Felis catus Methionine--tRNA ligase, cytoplasmic (MARS1)

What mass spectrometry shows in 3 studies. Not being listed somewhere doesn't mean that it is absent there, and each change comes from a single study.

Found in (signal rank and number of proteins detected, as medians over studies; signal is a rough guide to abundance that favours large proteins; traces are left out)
• adipose tissue — no. 240 of 350 (1 study)
• renal cortex — no. 1600 of 2600 (1 study)
• renal medulla — no. 1600 of 2400 (1 study)
• oocytes — no. 1900 of 3200 (1 study)